== Arabidopsis thaliana Aminomethyltransferase, mitochondrial (GDCST) [O65396] ==

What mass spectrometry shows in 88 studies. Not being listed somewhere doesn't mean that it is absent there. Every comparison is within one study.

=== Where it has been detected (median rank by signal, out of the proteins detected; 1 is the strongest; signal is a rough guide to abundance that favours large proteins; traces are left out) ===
- shoot: rank 75 of 4400 (5 studies, 52 to 180)
- leaf: rank 56 of 2100 (17 studies, middle half 34 to 73)
- seedling: rank 81 of 3800 (21 studies, middle half 54 to 190)
- rosette: rank 68 of 2500 (5 studies, 29 to 100)
- seedling (Arabidopsis thaliana with Actinacidiphila bryophytorum): rank 68 of 2400 (1 study)
- seedling (Arabidopsis thaliana with Actinacidiphila cocklensis): rank 72 of 2400 (1 study)
- whole plant: rank 120 of 4500 (4 studies, 69 to 230)
- leaf epidermis: rank 300 of 3700 (1 study)
- leaf epidermis (Arabidopsis thaliana with Fusarium graminearum): rank 330 of 3600 (1 study)
- mature pollen: rank 340 of 3700 (1 study)
- dry seed: rank 340 of 2800 (1 study)
- root: rank 580 of 5700 (6 studies, 460 to 1200)
- cell suspension culture: rank 570 of 4800 (1 study)
- seed: rank 520 of 1400 (3 studies, 510 to 700)
- phyllosphere (Methylobacterium extorquens with Arabidopsis thaliana): rank 800 of 2200 (1 study)
- cultured cells: rank 1400 of 3500 (3 studies, 1200 to 1900)

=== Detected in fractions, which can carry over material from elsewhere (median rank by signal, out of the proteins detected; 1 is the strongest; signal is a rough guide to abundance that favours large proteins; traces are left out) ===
- leaf, ammonium sulfate fraction: rank 41 of 1300 (1 study)
- leaf, apoplastic fluid: rank 50 of 1300 (1 study)
- chloroplasts: rank 77 of 2000 (2 studies, 52 to 100)
- cotyledon, soluble fraction: rank 91 of 1800 (1 study)
- leaf apoplast, apoplastic fluid: rank 100 of 1400 (2 studies, 76 to 120)
- leaf, thylakoid membranes: rank 98 of 1100 (3 studies, 52 to 220)
- leaf apoplast, apoplastic fluid (Arabidopsis thaliana with Albugo laibachii): rank 160 of 2000 (1 study)
- hypocotyl, cytosol: rank 230 of 2900 (1 study)
- leaf, membranes: rank 190 of 2000 (2 studies, 180 to 210)
- leaf nuclei, nuclear extract: rank 170 of 1600 (1 study)
- shoot, thylakoids: rank 240 of 2600 (1 study)
- cell suspension culture, soluble fraction: rank 380 of 6000 (1 study)
- leaf apoplast, apoplastic fluid (Arabidopsis thaliana with Albugo candida): rank 240 of 2000 (1 study)
- hypocotyl, membranes: rank 210 of 910 (1 study)
- leaf, chloroplasts: rank 260 of 1400 (1 study)
- pollen, mitochondria: rank 210 of 880 (1 study)
- leaf, Golgi apparatus: rank 200 of 730 (1 study)
- leaf, cell wall: rank 430 of 2300 (1 study)
- seed, monosomes: rank 1100 of 6300 (1 study)
- seed, polysomes: rank 1500 of 5300 (1 study)

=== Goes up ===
- cold acclimation vs non-acclimated — apoplastic cell wall-associated proteins extracted with CaCl2 from rosettes of Arabidopsis thaliana accession Col-0 — 1.6-fold (n=4)
- 72 h vs 48 h after imbibition — seeds of Arabidopsis thaliana Col-0 — 5.4-fold (n=3)
- 24 h white light vs 0 h (etiolated) — whole seedlings of Arabidopsis thaliana Col-0 grown 3 days in the dark — 2.2-fold (n=3)
- 48 h white light vs 0 h (etiolated) — whole seedlings of Arabidopsis thaliana Col-0 grown 3 days in the dark — 3.4-fold (n=3)
- 72 h white light vs 0 h (etiolated) — whole seedlings of Arabidopsis thaliana Col-0 grown 3 days in the dark — 4.3-fold (n=3)
- 96 h white light vs 0 h (etiolated) — whole seedlings of Arabidopsis thaliana Col-0 grown 3 days in the dark — 4-fold (n=3)

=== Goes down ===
- pNHP1 line vs wild type — leaves of 28-day-old Arabidopsis thaliana plants — 1.6-fold (n=3)
- pNHP2 line vs wild type — leaves of 28-day-old Arabidopsis thaliana plants — 1.6-fold (n=3)
- gun1-101 clpc1 double mutant (20 days) vs wild type (11 days) — seedlings of Arabidopsis thaliana Col-0 — 1.6-fold (n=3)
- bpg2 mutant with heterozygous uS10c deletion vs wild type — 3-day-old Arabidopsis thaliana seedlings — 2-fold (n=3)
- 150 mM NaCl for 2 days vs untreated, in Col-0 — seedlings of Arabidopsis thaliana Col-0 — 1.9-fold (n=3)
- 150 mM NaCl for 2 days vs untreated, in bes1-D — seedlings of Arabidopsis thaliana bes1-D mutant — 3.1-fold (n=3)
- lincomycin vs untreated, in Col-0 — 6-day-old Arabidopsis thaliana Col-0 seedlings — 4.1-fold (n=3)
- lincomycin vs untreated, in gun1-102 mutant — 6-day-old Arabidopsis thaliana gun1-102 mutant seedlings — 4-fold (n=3)
- var1-1 mutant vs wild type, under cold stress at 12 °C — whole Arabidopsis thaliana plants — 2.6-fold (n=3)
- nitrogen starvation vs control with nitrogen, in atg5 knockout — Arabidopsis thaliana plants — 1.8-fold (n=4)
- nitrogen starvation vs control with nitrogen, in atg8 nine-gene mutant — Arabidopsis thaliana plants — 1.6-fold (n=4)

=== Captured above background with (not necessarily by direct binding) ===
- MTF BirA mitochondrial pull-down vs wild-type control pull-down — streptavidin pull-downs of mitochondria from Arabidopsis thaliana root cell cultures — 3.9-fold (n=3)
- mRACE pull-down of MTF-labelled mitochondria vs wild-type negative control, root cultures — mRACE affinity purifications from Arabidopsis thaliana root cultures — 3.5-fold (n=3)
- AtGRP7 RNA bait pull-down vs empty beads — AtGRP7 RNA-bait pull-downs from nuclear protein extract of Arabidopsis thaliana seedlings vs empty-bead pull-downs from nuclear protein extract of Arabidopsis thaliana seedlings — 2.2-fold (n=4)
- Turbo-FMT pull-down vs Turbo-YFP pull-down — streptavidin pull-downs of biotinylated proteins from Arabidopsis thaliana seedlings — 3.6-fold (n=3)
- ERC1-TurboID pull-down vs TurboID alone — streptavidin pull-downs of biotinylated proteins from Arabidopsis thaliana seedlings expressing TurboID — 2.4-fold (n=3)